== Caenorhabditis elegans ctf-18 AAA+ ATPase domain-containing protein ==

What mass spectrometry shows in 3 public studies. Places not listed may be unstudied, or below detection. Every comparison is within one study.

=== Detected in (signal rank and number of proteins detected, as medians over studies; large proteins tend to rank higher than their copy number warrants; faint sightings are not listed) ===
* whole animal | no. 1800 of 6000 (1 study)

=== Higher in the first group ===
* day 6 vs day 0, wild type [insoluble protein aggregates from Caenorhabditis elegans]: 2x (n=3)
* cisplatin (300 ug/ml, 6 h) vs untreated, in sek-1 mutants [1-day-old adult Caenorhabditis elegans sek-1 mutant worms]: 1.5x (n=4)